== Caenorhabditis elegans Isocitrate dehydrogenase (idhg-1) ==

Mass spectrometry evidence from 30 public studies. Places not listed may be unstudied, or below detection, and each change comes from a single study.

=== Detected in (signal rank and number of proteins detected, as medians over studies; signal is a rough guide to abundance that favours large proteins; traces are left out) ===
dauer larva  rank 200 of 3100 (1 study)
larva  rank 230 of 3300 (1 study)
whole animal  rank 530 of 4700 (4 studies, 420 to 890)
young adult  rank 450 of 3000 (4 studies, 250 to 890)
whole body  rank 610 of 3300 (8 studies, middle half 510 to 700)
whole organism  rank 690 of 4100 (6 studies, 320 to 1100)
L4 larva  rank 480 of 1700 (1 study)
adult worm  rank 530 of 2100 (1 study)
gonad  rank 620 of 2500 (1 study)
intestine  rank 790 of 2100 (1 study)
embryo  rank 820 of 1900 (1 study)
whole worm  rank 870 of 1400 (1 study)

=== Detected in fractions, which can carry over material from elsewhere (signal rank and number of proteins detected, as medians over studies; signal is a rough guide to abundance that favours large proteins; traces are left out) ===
whole-animal lysate, insoluble fraction  rank 200 of 2700 (1 study)
whole animal, insoluble fraction  rank 280 of 3900 (1 study)
whole animal, polysomes  rank 330 of 2900 (1 study)
whole-animal lysate, soluble fraction  rank 560 of 4000 (1 study)

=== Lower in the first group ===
insoluble protein aggregates from Caenorhabditis elegans; day 6 vs day 0, wild type: 2.4× (n=3)
whole adult C. elegans worms; day 5 vs day 1 of adulthood, wild type: 2.5× (n=4)
whole adult C. elegans worms; day 15 vs day 1 of adulthood, wild type: 2.2× (n=4)